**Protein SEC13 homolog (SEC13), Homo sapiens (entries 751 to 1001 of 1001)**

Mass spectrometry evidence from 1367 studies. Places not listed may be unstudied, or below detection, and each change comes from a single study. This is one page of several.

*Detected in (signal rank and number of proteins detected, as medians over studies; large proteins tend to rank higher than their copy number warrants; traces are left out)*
ventricular zone: rank 1500 of 2600 (1 study)
olfactory mucosa: rank 1800 of 3300 (1 study)
temporal artery: rank 2000 of 4200 (1 study)
blood platelets: rank 1700 of 3000 (2 studies, 1300 to 2100)
adipocytes: rank 1900 of 3700 (2 studies, 1700 to 2100)
right atrium: rank 2200 of 5200 (2 studies, 2200 to 2300)
cerebral cortex: rank 2300 of 5600 (3 studies, 2000 to 2500)
pancreatic ductal adenocarcinoma xenograft (Homo sapiens with Mus musculus): rank 1700 of 2800 (1 study)
OKF6/TERT1 cells: rank 2000 of 4100 (1 study)
cerebellum: rank 1900 of 3500 (4 studies, 1400 to 2200)
cortical plate: rank 1600 of 2600 (1 study)
92-1 cells: rank 1700 of 2900 (1 study)
occipital artery: rank 2100 of 4200 (1 study)
SQ20B cells: rank 1800 of 3200 (1 study)
infrarenal aorta: rank 1600 of 2300 (1 study)
renal proximal tubular epithelial cells: rank 2800 of 7500 (1 study)
ABC-1 cells: rank 1900 of 3300 (1 study)
VL-17A cells: rank 2500 of 6100 (1 study)
left ventricle myocardium: rank 1700 of 2700 (2 studies, 1600 to 1800)
olfactory bulb: rank 1800 of 3000 (2 studies, 1300 to 2300)
interventricular septum: rank 2400 of 5400 (1 study)
renal proximal tubular epithelial cells (Homo sapiens with BK polyomavirus): rank 2800 of 7500 (1 study)
brain: rank 2300 of 5100 (3 studies, 2300 to 3000)
carotid atherosclerotic plaque: rank 2200 of 4400 (1 study)
UPMM3 cells: rank 1900 of 3200 (1 study)
giant cell tumor of bone cells: rank 2800 of 7000 (1 study)
thyroid gland: rank 2100 of 4100 (2 studies, 1900 to 2400)
temporal lobe: rank 2100 of 3800 (1 study)
ChiPS4 cells: rank 2100 of 3900 (1 study)
SW480 and SW620 cells: rank 2000 of 3700 (1 study)
frontal cortex: rank 2100 of 3900 (4 studies, 1700 to 2700)
UPMM2 cells: rank 1800 of 3000 (1 study)
right ventricle myocardium: rank 1700 of 2600 (1 study)
bronchoalveolar lavage fluid: rank 1900 of 3200 (2 studies, 840 to 3000)
KM12L4a cells: rank 2600 of 5600 (1 study)
soleus muscle: rank 2100 of 3600 (1 study)
HFF cells infected with parasites (Toxoplasma gondii with Homo sapiens): rank 2200 of 4000 (1 study)
KCNR cells: rank 3300 of 8700 (1 study)
urothelial cells: rank 3000 of 7500 (1 study)
skeletal muscle: rank 2000 of 3200 (5 studies, 1300 to 2700)
IMR-90 cells: rank 3100 of 7500 (1 study)
urothelial cells (Homo sapiens with BK polyomavirus): rank 3100 of 7500 (1 study)
GP2d cells: rank 2900 of 6200 (1 study)
telencephalic organoids: rank 2900 of 5900 (1 study)
proximal tubular epithelial cells: rank 3000 of 6400 (1 study)
mammary xenograft tumor (Homo sapiens with Mus musculus): rank 3400 of 8100 (1 study)
transplanted colon organoids: rank 2600 of 4700 (1 study)
colon organoids: rank 2300 of 3300 (3 studies, 870 to 3500)
pelvis: rank 3000 of 5400 (1 study)
temporal cortex: rank 2800 of 4800 (2 studies, 2500 to 3100)
medulloblastoma tumor: rank 3700 of 8300 (1 study)
SNU-423 cells: rank 3400 of 6600 (1 study)
bone marrow stromal stem cells: rank 2600 of 3700 (1 study)
colon goblet cells: rank 3600 of 6800 (1 study)

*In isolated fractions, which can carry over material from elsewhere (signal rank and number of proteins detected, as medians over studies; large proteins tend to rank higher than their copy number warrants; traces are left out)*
liver, mitochondria: rank 83 of 480 (1 study)
HEK293F cells, nucleus: rank 370 of 5100 (1 study)
rhabdomyosarcoma cells, membranes: rank 360 of 4500 (1 study)
MHCCLM3 cells, extracellular vesicles: rank 270 of 1500 (1 study)
liver, RIPA-insoluble fraction: rank 280 of 1600 (1 study)
HepG2 cells, culture medium: rank 250 of 1100 (1 study)
MHCC97L cells, extracellular vesicles: rank 280 of 1500 (1 study)
HUVEC, culture medium: rank 430 of 3100 (1 study)
iPSC-derived cardiac fibroblast matrix, decellularized extracellular matrix: rank 580 of 5700 (1 study)
engineered vascular tissue, ECM-enriched extract (guanidine): rank 680 of 7800 (1 study)
Huh7 cells, polysomes: rank 260 of 1100 (1 study)
MIHA cells, extracellular vesicles: rank 330 of 1800 (1 study)
iPSC-derived motor neurons, synaptosomes: rank 460 of 3300 (1 study)
HEK293F cells, cytoplasm: rank 640 of 5700 (1 study)
neuroblastoma xenograft, plasma membrane: rank 560 of 4300 (1 study)
engineered vascular tissue, soluble extract: rank 780 of 8100 (1 study)
glioblastoma cells, culture medium: rank 440 of 2400 (1 study)
pancreatic stellate cells, culture medium: rank 410 of 2100 (1 study)
MDA-MB-231 cells, nucleus: rank 640 of 4600 (1 study)
naive pluripotent stem cells, chromatin: rank 750 of 5600 (1 study)
myotubes, culture medium: rank 510 of 2500 (1 study)
KBM-7 cells, chromatin: rank 590 of 3200 (1 study)
HCT116 cells, nucleus: rank 630 of 3700 (2 studies, 500 to 760)
ARPE-19 cells, extracellular vesicles: rank 440 of 1700 (1 study)
fibroblasts, cytosol: rank 840 of 6100 (1 study)
JEG-3 cells, extracellular vesicles: rank 440 of 1600 (1 study)
RPE1 cells, chromatin: rank 740 of 4600 (1 study)
U2OS cells, nucleus: rank 440 of 1600 (1 study)
A549 cells, nucleus: rank 440 of 1500 (1 study)
U2OS cells, chromatin: rank 740 of 4100 (2 studies, 560 to 920)
SU-DHL-5 cells, chromatin: rank 680 of 3400 (1 study)
fibroblasts, cytosol (Homo sapiens with Murine respirovirus): rank 900 of 5900 (1 study)
breast fibroblasts, extracellular vesicles: rank 520 of 1900 (1 study)
HEK293 cells, nucleoplasm: rank 770 of 4000 (1 study)
MDA-MB-231 cells, extracellular vesicles: rank 550 of 2000 (1 study)
MDA-MB-231 cells, cytosol: rank 800 of 4200 (1 study)
virions (Zaire ebolavirus with Homo sapiens): rank 720 of 3300 (1 study)
MDA-MB-231 cells, sheddome supernatant: rank 570 of 2100 (1 study)
BLaER1 cells, chromatin: rank 870 of 4800 (1 study)
HCT116 cells, cytoplasm: rank 720 of 3200 (1 study)
virions (Human betaherpesvirus 5 with Homo sapiens): rank 640 of 2300 (2 studies, 500 to 780)
NGP cells, plasma membrane: rank 990 of 5500 (1 study)
MCF10A cells, extracellular vesicles: rank 610 of 2100 (1 study)
IMR-5 cells, plasma membrane: rank 910 of 4500 (1 study)
HEK293 cells, Sarkosyl-soluble fraction: rank 790 of 3300 (1 study)
iPSC-derived astrocytes, extracellular vesicles: rank 830 of 3600 (1 study)
NB-EBC1 cells, plasma membrane: rank 980 of 5000 (1 study)
kidney organoids, cellular fraction: rank 900 of 4100 (1 study)
HEK293 cells, chromatin: rank 960 of 4500 (1 study)
U2OS cells, microtubule-enriched residue: rank 770 of 2800 (1 study)
MCF7 cells, extracellular vesicles: rank 740 of 2600 (1 study)
LNCaP cells, extracellular vesicles: rank 900 of 3800 (1 study)
16HBE14o- cells, microvesicles: rank 910 of 3800 (1 study)
foreskin fibroblasts, nucleus: rank 990 of 4500 (1 study)
MDA-MB-231 cells, membranes: rank 980 of 4300 (1 study)
iPSC-derived astrocytes, extracellular vesicles (Homo sapiens with JC polyomavirus): rank 900 of 3600 (1 study)
foreskin fibroblasts, cytoplasm: rank 1200 of 5900 (1 study)
kidney organoids, extracellular matrix: rank 920 of 3500 (1 study)
HEK293 cells, polysome fractions 9-10: rank 840 of 2900 (1 study)
cerebral cortex, microvessels: rank 1200 of 6100 (1 study)
ascites, extracellular vesicles: rank 860 of 2900 (1 study)
SH-SY5Y cells, plasma membrane: rank 1100 of 4600 (1 study)
vascular smooth muscle cells, extracellular vesicles: rank 1100 of 3900 (1 study)
Jurkat cells, extracellular vesicles: rank 1100 of 4100 (2 studies, 960 to 1200)
HCT116 cells, membranes: rank 1100 of 3800 (1 study)
K562 cells, NP-40-soluble fraction: rank 1300 of 5400 (1 study)
IMR-90 cells, insoluble fraction: rank 1500 of 7300 (1 study)
pancreatic cancer cell lines, cell surface: rank 1100 of 3600 (1 study)
Huh7 cells, cytoplasm: rank 1400 of 5700 (1 study)
NLF cells, plasma membrane: rank 1300 of 4300 (1 study)
NBL-S cells, plasma membrane: rank 1300 of 4800 (1 study)
LS1034 cells, culture medium: rank 1500 of 5700 (1 study)
glioblastoma cells, mitochondria-associated membranes: rank 2100 of 7500 (1 study)

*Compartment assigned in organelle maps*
cytoplasm: MRC-5 cells, fibroblasts

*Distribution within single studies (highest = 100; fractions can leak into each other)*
HCC1419 cells 100, MDA-MB-157 cells 80, HCC38 cells 76, T47D cells 69, down to SUM149PT cells 54
foreskin fibroblasts 100, induced pluripotent stem cells 45, embryoid bodies 43
G-361 cells 100, RPMI-7951 cells 99, A375 cells 70, SK-MEL-3 cells 57, down to SH-4 cells 48
foreskin fibroblasts 100, 2102Ep cells 67, embryonic stem cells 49
SNU-182 cells 100, HepG2 cells 96, SNU-387 cells 89, HuH-1 cells 83, down to PH5CH hepatocytes 43
MCF7 cells 100, LPS141 cells 95, BLM cells 89, NCI-H1975 cells 88, down to A431 cells 49
SW1990 cells 100, AsPC-1 cells 53, HPAC cells 27, PANC-1 cells 22, down to Panc 10.05 cells 13
SNU-182 cells 100, HepG2 cells 96, SNU-387 cells 88, HuH-1 cells 84, down to PH5CM-LTb1 cells 38
pancreatic stellate cells 100, PANC-1 and stellate cell co-culture 60, PANC-1 cells 43
pancreatic stellate cells 100, PANC-1 and stellate cell co-culture 43, PANC-1 cells 32
KURAMOCHI cells 100, OVSAHO cells 95, JHOC-5 cells 78, SK-OV-3 cells 76, down to IGROV1 cells 42

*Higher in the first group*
ulcerative colitis affected area vs control, in ascending colon biopsies from pediatric patients: 1.6x (n=30)
Barrett's esophagus vs normal esophagus, in esophageal biopsies from humans: 1.6x (n=5)
V8 protease (24 h) vs vehicle control, in culture medium of human HaCaT keratinocytes: 3x (n=5)
hypoxia (1% O2, 1 week) vs normoxia (21% O2), in human HEK293 wild-type cells: 1.7x (n=3)
MG132 vs DMSO in cysteine-free medium, in human HEK293T cells: 2.2x (n=4)
MLN4924 vs DMSO in cysteine-free medium, in human HEK293T cells: 1.7x (n=4)
day 12 of HC3X differentiation vs day 0 undifferentiated, in human induced pluripotent stem cells undergoing hepatogenic differentiation: 1.8x (n=4)
day 20 of HC3X differentiation vs day 0 undifferentiated, in human induced pluripotent stem cells undergoing hepatogenic differentiation: 1.7x (n=4)
induced hepatocytes vs iPSCs, both control, in induced hepatocytes differentiated from human iPSCs in culture vs human induced pluripotent stem cells: 1.6x (n=5)
day 1 vs day 0 of neuronal differentiation, in H9 human embryonic stem cells differentiating into induced neurons by NGN2 induction: 1.3x (n=2)
day 2 vs day 0 of neuronal differentiation, in H9 human embryonic stem cells differentiating into induced neurons by NGN2 induction: 1.4x (n=2)
day 10 vs day 0 of neuronal differentiation, in H9 human embryonic stem cells differentiating into induced neurons by NGN2 induction: 1.4x (n=2)
day 12 vs day 0 of neuronal differentiation, in H9 human embryonic stem cells differentiating into induced neurons by NGN2 induction: 1.4x (n=2); this study has 3 more such comparisons
TNFα and IL-1β stimulation (14 days) vs unstimulated, in small extracellular vesicles from the supernatant of human iPSC-derived astrocytes: 1.5x (n=5)
iPSC-derived endothelial cells (day 21) vs undifferentiated iPSCs, in human iPSC-derived endothelial cells vs human induced pluripotent stem cells: 2.3x (n=3)
day 17 of differentiation vs day 0, in human induced pluripotent stem cells differentiated into keratinocytes in culture: 2.2x (n=5)
day 3 of neuronal differentiation vs undifferentiated iPSCs, in human KOLF2.1J iPSCs differentiated into neurons in culture: 1.9x (n=5)
day 7 of neuronal differentiation vs undifferentiated iPSCs, in human KOLF2.1J iPSCs differentiated into neurons in culture: 3.1x (n=5)
day 10 of neuronal differentiation vs undifferentiated iPSCs, in human KOLF2.1J iPSCs differentiated into neurons in culture: 2.8x (n=5)
day 14 of neuronal differentiation vs undifferentiated iPSCs, in human KOLF2.1J iPSCs differentiated into neurons in culture: 2.3x (n=5); this study has 2 more such comparisons
day 3 vs day 0 of doxycycline-induced NGN3 differentiation, in human NGN3-inducible iPSC-derived neurons (NGN3m line) differentiated in culture: 1.5x (n=3)
CTL019 CAR-T cells (3 days) vs no CAR-T cells, non-targeting control, in human JeKo-1 mantle cell lymphoma cells with CRISPR activation: 1.5x (n=3)
differentiation day 4 (96 h) vs proliferating myoblasts (day -1), in immortalized human KM155C25 skeletal muscle satellite cells: 1.3x (n=3)
LNCaP prostate cancer cells vs benign RWPE-1 cells, both in MEM, in human LNCaP prostate cancer cells vs human RWPE-1 benign prostate epithelial cells: 1.7x (n=3)
10 nM R1881 vs ethanol vehicle, in human LNCaP cells grown in charcoal-stripped serum medium: 1.6x (n=3)
TGF-β1 (10 days) vs untreated, in human MCF10A cells: 1.7x (n=2)
palbociclib (7 days) vs DMSO, in serum-containing medium, in human MDA-MB-231 breast cancer cells: 1.4x (n=2)
palbociclib (7 days) vs DMSO, serum-free medium for the last 24 h, in human MDA-MB-231 breast cancer cells: 1.5x (n=3)
palbociclib (7 days) vs DMSO, in serum-free culture medium of human MDA-MB-231 breast cancer cells: 1.3x (n=3)
doxycycline-induced EWSR1-FLI1 knockdown vs untreated, in human MHH-ES-1 Ewing sarcoma cells with doxycycline-inducible EWSR1-FLI1 shRNA: 1.6x (n=3)
baicalein vs control, both stimulated with TGF-β1, in human MRC-5 lung fibroblast cells: 1.5x (n=3)
PC3 prostate cancer cells vs benign RWPE-1 cells, both in MEM, in human PC3 prostate cancer cells vs human RWPE-1 benign prostate epithelial cells: 1.6x (n=3)

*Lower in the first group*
SARS-CoV-2 infection vs mock, in primary human brain astrocytes cultured from healthy cortical tissue: 1.3x (n=3)
HIV-1 and SARS-CoV-2 co-infection vs mock, in primary human brain astrocytes cultured from healthy cortical tissue: 1.3x (n=3)
adipogenic differentiation (14 days) vs undifferentiated, in human bone marrow-derived mesenchymal stromal cells expanded in culture: 1.6x (n=5)
cortical organoids (BrainPhys medium) vs undifferentiated iPSCs, in 10-week cortical organoids differentiated from human induced pluripotent stem cells vs human induced pluripotent stem cells (UCLiOO017-A-1 line): 1.7x (n=3)
conversion into adipocyte-like cells vs non-converted fibroblasts, in normal human dermal fibroblasts cultured in vitro: 1.9x (n=6)
Alzheimer's disease (Braak 4-6) vs non-demented controls (Braak 0-3), in frontal cortex tissue homogenates from human donors: 1.6x (n=30)
HNF4A DNA-binding domain deletion vs wild type, at day 9, in hepatic progenitor cells (day 9 of differentiation) derived from human embryonic stem cells: 2x (n=4)
HCMV infection (72 h) vs mock, in wild-type cells, in human HFF-1 foreskin fibroblasts: 1.7x (n=4)
HCMV infection (72 h) vs mock, in ZAP knockout cells, in human HFF-1 foreskin fibroblasts: 1.6x (n=4)
50 µM mitragynine (24 h) vs DMSO vehicle, in human HT-29 colorectal adenocarcinoma cells: quantified only in vehicle control (n=5)
Ngn2-induced neurons (18 days) vs hiPSCs, in human hiPSC-derived Ngn2-induced neurons vs human hiPSCs: 2.6x (n=2)
day 40 neurons vs undifferentiated iPSCs, in human iPSC-derived NGN2-induced glial-free excitatory neurons (igNeurons) differentiated from iPSCs: 1.6x (n=3)
Crohn's disease vs healthy control, in intestinal biopsies (ileum or colon) from newly diagnosed, treatment-naive patients and healthy controls: 1.9x (n=67)
day 7 of differentiation vs day 0 iPSCs, in human Ff-I01 iPSCs differentiated into hepatocyte-like cells in 2D culture: 1.3x (n=3)
day 9 of differentiation vs day 0 iPSCs, in human Ff-I01 iPSCs differentiated into hepatocyte-like cells in 2D culture: 1.4x (n=3)
day 11 of differentiation vs day 0 iPSCs, in human Ff-I01 iPSCs differentiated into hepatocyte-like cells in 2D culture: 1.4x (n=3)
day 13 of differentiation vs day 0 iPSCs, in human Ff-I01 iPSCs differentiated into hepatocyte-like cells in 2D culture: 1.3x (n=3)
day 17 of differentiation vs day 0 iPSCs, in human Ff-I01 iPSCs differentiated into hepatocyte-like cells in 2D culture: 1.6x (n=2)
pancreatoblastoma vs normal, in formalin-fixed paraffin-embedded pancreas tissue from people: 1.8x (n=9)
pancreatic ductal adenocarcinoma vs normal, in formalin-fixed paraffin-embedded pancreas tissue from people: 1.7x (n=9)
pancreatoblastoma vs acinar cell carcinoma, in formalin-fixed paraffin-embedded pancreas tissue from people: 1.6x (n=10)
ST8Sia2 siRNA silencing vs transfection reagent alone, both infected with T. cruzi, in human SH-SY5Y neuroblastoma cells infected with Trypanosoma cruzi: quantified only in control (n=3)
TNF plus cycloheximide (24 h) vs before treatment, in culture supernatant of human THP-1 cells: 1.9x (n=4)
temozolomide for 6 days vs untreated, in human U251 glioblastoma cells under continuous temozolomide treatment: 1.8x (n=5)
TBXT-inhibiting DARPin D4 vs control DARPin E3_5, both with IGFBP3 knockout, in human UM-Chor1 chordoma cells expressing Cas9: 1.5x (n=3)

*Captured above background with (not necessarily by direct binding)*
FLAG-RSK3 pull-down vs empty FLAG vector pull-down, in anti-FLAG pull-downs from human 293GP cells: quantified only in FLAG-RSK3 (n=3)
3xFLAG-AMBRA1 pull-down vs 3xFLAG alone, in anti-FLAG pull-downs from human BT-12 atypical teratoid rhabdoid tumor cells: 3.6x (n=5)
3xFLAG-AMBRA1 pull-down vs 3xFLAG alone, both with pevonedistat, in anti-FLAG pull-downs from human BT-12 atypical teratoid rhabdoid tumor cells: 2.7x (n=5)
3xFLAG-AMBRA1 pull-down vs 3xFLAG alone, in anti-FLAG pull-downs from human BT-16 atypical teratoid rhabdoid tumor cells: 3.3x (n=5)
3xFLAG-AMBRA1 pull-down vs 3xFLAG alone, both with pevonedistat, in anti-FLAG pull-downs from human BT-16 atypical teratoid rhabdoid tumor cells: 2.7x (n=5)
3xFLAG-AMBRA1 pull-down vs 3xFLAG alone, in anti-FLAG pull-downs from human CHLA-266 atypical teratoid rhabdoid tumor cells: 2.4x (n=5)
3xFLAG-AMBRA1 pull-down vs 3xFLAG alone, both with pevonedistat, in anti-FLAG pull-downs from human CHLA-266 atypical teratoid rhabdoid tumor cells: 2.6x (n=5)
EZH2 pull-down vs IgG control, in anti-EZH2 pull-downs from human DIPG007 diffuse midline glioma cells vs anti-IgG control pull-downs from human DIPG007 diffuse midline glioma cells: quantified only in EZH2 IP (n=3)
FLAG-SMG5 1-853 pull-down vs FLAG control, in anti-FLAG pull-downs from doxycycline-induced human Flp-In T-REx 293 stable cell lines: quantified only in SMG5 1-853 bait (n=4)
Kir2.1 Δ314-315 mutant BioID vs transmembrane control BioID, in BirA*-FLAG bait BioID streptavidin pull-downs from human Flp-In T-REx 293 cells: 3.8x (n=3)
nsp1-BioID2 pull-down vs BioID2-HA control pull-down, in streptavidin pull-downs of biotinylated proteins from human HEK293 cells expressing BioID2 fusions: quantified only in nsp1-BioID2 (n=2)
FLAG-POLR3B wild type pull-down vs empty FLAG vector, both with riluzole, in anti-FLAG pull-downs from human HEK293 cells transfected with FLAG-tagged constructs: quantified only in WT riluzole (n=3)
FLAG-POLR3B R103H pull-down vs empty FLAG vector, both with riluzole, in anti-FLAG pull-downs from human HEK293 cells transfected with FLAG-tagged constructs: quantified only in R103H riluzole (n=3)
HA-CCDC127 pull-down vs mock, both in FAM136A knockout cells, in anti-HA immunoprecipitates from human HEK293 Flp-In T-REx FAM136A knockout cells grown on glucose: quantified only in HA-CCDC127 (n=4)
Halo-SAP25 del110-119 pull-down vs Halo alone, in Halo-tag affinity purifications from transiently transfected human 293T cells: quantified only in SAP25 del110-119 (n=3)
FLAG-SCRIB pull-down vs control pull-down, in anti-FLAG pull-downs from human HEK293T cells: 4.6x (n=9)
FLAG-Nup50 (aa 1-120) pull-down vs empty vector, in anti-FLAG pull-downs from human HEK293T cells: quantified only in FLAG-Nup50 1-120 (n=3)
GFP-TRIB2 pull-down vs GFP alone, in anti-GFP pull-downs from human HEK293T cells transiently expressing GFP-fusion proteins: 3.7x (n=3)
APEX2-SEC13 vs APEX2 alone, in parental cells, in human 293T cells expressing APEX2 alone or APEX2-tagged ER exit site components: quantified only in PAR SEC13 (n=4)
APEX2-SEC23B vs APEX2 alone, in parental cells, in human 293T cells expressing APEX2 alone or APEX2-tagged ER exit site components: quantified only in PAR SEC23B (n=4)
APEX2-SEC24A vs APEX2 alone, in parental cells, in human 293T cells expressing APEX2 alone or APEX2-tagged ER exit site components: quantified only in PAR SEC24A (n=4)
APEX2-SEC13 vs APEX2 alone, in TECPR2 mutant cells, in human 293T cells expressing APEX2 alone or APEX2-tagged ER exit site components: quantified only in MUT SEC13 (n=4); this study has 3 more such comparisons
full-length HA-NS1 (PR8, S103/I106, G184) pull-down vs untransfected control, in anti-HA pull-downs from human HEK293T cells: quantified only in NS1 R/SI/G (n=4)
TOMM22-FLAG pull-down vs empty vector pull-down, both after tBu-PhoX crosslinking, in anti-FLAG pull-downs from mitochondria of human HEK293T cells: quantified only in TOMM22-FLAG crosslinked (n=5)
anti-AAK1 IP from wild-type vs AAK1 knockout cells, in anti-AAK1 immunoprecipitates from human hTERT RPE1 cells: 4.1x (n=4)
probe BG135 pull-down vs control beads, in streptavidin bead pull-downs from lysate of human INA-6 myeloma cells: 5.8x (n=3)
probe BG137 pull-down vs control beads, in streptavidin bead pull-downs from lysate of human INA-6 myeloma cells: 28x (n=3)
probe BG138 pull-down vs control beads, in streptavidin bead pull-downs from lysate of human INA-6 myeloma cells: 16x (n=3)
anti-G9a pull-down vs control IgG pull-down, in immunoprecipitates from human induced pluripotent stem cells: quantified only in G9a IP (n=3, technical repeats)
D-DAM21 pull-down vs L-DAM21 pull-down, in streptavidin pull-downs with biotinylated monobodies from human K562 cell lysate: quantified only in D-DAM21 (n=3)
CXXC1 pull-down vs IgG control, in anti-IgG, anti-CXXC1 and anti-SETD1 immunoprecipitations from human multiple myeloma cells: 4.8x (n=4)
3xFLAG-NCOA7-AS pull-down vs control pull-down, in anti-FLAG pull-downs from human U87-MG glioblastoma cells stably expressing NCOA7-AS constructs: 4.2x (n=3)

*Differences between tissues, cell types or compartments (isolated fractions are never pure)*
primary adipocytes vs stromal vascular fraction, in Homo sapiens: 2.4x lower (n=7)
cancer-associated fibroblasts vs cancer cell lines, in Homo sapiens: 2.5x higher (n=3)
nucleus vs cytosol, resting cells, in Homo sapiens CD4+ T cells: 1.7x lower (n=3)
membrane/organelle fraction vs cytosol, resting cells, in Homo sapiens CD4+ T cells: 2.3x lower (n=3)
nucleus vs cytoplasm in mock-infected cells, in Homo sapiens cultured cells: 2.9x higher (n=4)
embryonic stem cells vs foreskin fibroblasts, in Homo sapiens: 1.8x lower (n=3)
fibroblastic foci vs IPF alveoli, in laser-capture microdissected formalin-fixed lung tissue from humans: 2.4x higher (n=12)
fibroblasts vs iPSCs, in Homo sapiens: 2.2x higher (n=3)
foreskin fibroblasts vs H9 embryonic stem cells, in Homo sapiens: 1.6x higher (n=3)
foreskin fibroblasts vs HS980 embryonic stem cells, in Homo sapiens: 1.6x higher (n=3)
HCT116 vs HCT15 cells, both with BSA vehicle, in Homo sapiens: 1.5x higher (n=6)
nuclear fraction vs cytoplasmic fraction, in Homo sapiens HEK293F cells: 2.1x higher (n=4)
HepG2 cells vs PH5CH hepatocytes, in Homo sapiens: 2.2x higher (n=3)
Huh-7 Lunet hepatoma cells vs HEK293 cells, in Homo sapiens: 1.7x higher (n=4)
HUVECs vs iPSCs, in Homo sapiens: 2x higher (n=3)
neurites vs somata, wild-type ZNF804A, in Homo sapiens iPSC-derived cortical neurons: 1.8x lower (n=5)
liver sinusoidal endothelial cells vs hepatocytes, in Homo sapiens: 1.7x lower (n=3)
type II vs type I fibers, before training, in Homo sapiens skeletal muscle: 1.7x higher (n=12)
skull vs pelvis, in Homo sapiens: 1.6x lower (n=15)

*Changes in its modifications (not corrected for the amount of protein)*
S166 phosphorylation (P55735): 10% serum (10 min) vs untreated, in human ML-1 cells: 11x higher (n=4)
S309 phosphorylation (P55735): DYRK1A(WT)-SFB overexpression vs parental, in human RPE-1 retinal pigment epithelial cells: 1.8x higher (n=4)
S309 phosphorylation (P55735): kinase-dead DYRK1A(K188R)-SFB vs wild-type DYRK1A-SFB overexpression, in human RPE-1 retinal pigment epithelial cells: 2.4x lower (n=4)